Title: Drosophila melanogaster Dhc64C – Dynein heavy chain, cytoplasmic

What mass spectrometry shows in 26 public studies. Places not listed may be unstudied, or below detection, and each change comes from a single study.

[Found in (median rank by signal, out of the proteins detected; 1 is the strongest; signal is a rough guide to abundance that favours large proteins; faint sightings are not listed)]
- S2R+ cells — no. 24 of 4200 (1 study)
- trachea — no. 24 of 700 (1 study)
- preblastoderm embryo extract — no. 58 of 2500 (1 study)
- midgut — no. 120 of 1400 (3 studies, 22 to 330)
- testis — no. 370 of 5700 (1 study)
- prepupa — no. 540 of 6900 (1 study)
- head — no. 730 of 5300 (3 studies, 270 to 1000)
- larva — no. 760 of 5100 (2 studies, 690 to 840)
- flight muscle — no. 510 of 2200 (1 study)
- S2 cells — no. 430 of 1400 (1 study)
- S2 cells (Drosophila melanogaster with Cricket paralysis virus) — no. 460 of 1400 (1 study)
- whole body — no. 720 of 3100 (3 studies, 300 to 1400)
- female reproductive tract — no. 620 of 1700 (1 study)
- embryo — no. 630 of 1600 (1 study)
- male accessory gland — no. 830 of 1500 (1 study)

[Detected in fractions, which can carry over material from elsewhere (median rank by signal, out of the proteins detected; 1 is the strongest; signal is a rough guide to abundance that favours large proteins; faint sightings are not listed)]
- S2 cells, lipid droplets — no. 100 of 4100 (1 study)
- ovarian somatic cells, chromatin — no. 71 of 690 (1 study)
- Kc167 cells, nucleus — no. 400 of 3600 (1 study)
- brain, mitochondria — no. 360 of 2000 (1 study)
- L2-4 cells, soluble nuclear extract — no. 680 of 3800 (1 study)
- embryo, nucleus — no. 860 of 3600 (1 study)

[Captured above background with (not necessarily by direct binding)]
- Golgi Mgat2-TurboID vs lacZ without TurboID, in NeutrAvidin pull-downs of biotinylated proteins from fat body of Drosophila melanogaster larvae 6 h after wing imaginal disc ablation: 2.5× (n=3)
- Sickie co-immunoprecipitation vs mCherry control, in co-immunoprecipitates from Drosophila melanogaster tissue: quantified only in Sickie pull-down (n=3)
- dSTING-MiniTurbo pull-down vs EGFP control, in streptavidin pull-downs of biotinylated proteins from Drosophila S2 cells: 2.5× (n=6)